High mobility group protein, putative (Tc00.1047053504431.64), Trypanosoma cruzi [Q4D714]

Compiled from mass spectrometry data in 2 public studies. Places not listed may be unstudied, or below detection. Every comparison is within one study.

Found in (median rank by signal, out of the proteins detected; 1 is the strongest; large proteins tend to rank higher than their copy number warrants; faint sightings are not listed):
  cultured cells (Trypanosoma cruzi with Rattus norvegicus)  #34 of 3100 (1 study)
  epimastigotes  #190 of 7500 (1 study)
  amastigotes  #160 of 4700 (1 study)
  cultured cells  #220 of 3200 (1 study)
  trypomastigotes  #260 of 3400 (1 study)

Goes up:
  Trypanosoma cruzi Sylvio X10 metacyclic trypomastigotes purified from culture vs Trypanosoma cruzi Sylvio X10 epimastigotes from axenic culture; metacyclic trypomastigotes vs epimastigotes: 1.4× (n=4)
  Trypanosoma cruzi Sylvio X10 amastigotes purified from infected H9-C2 cardiomyocyte cultures vs Trypanosoma cruzi Sylvio X10 epimastigotes from axenic culture; amastigotes vs epimastigotes: 2.8× (n=4)
  Trypanosoma cruzi Sylvio X10 cell culture-derived trypomastigotes from infected H9-C2 cardiomyocyte cultures vs Trypanosoma cruzi Sylvio X10 epimastigotes from axenic culture; cell-derived trypomastigotes vs epimastigotes: 1.4× (n=4)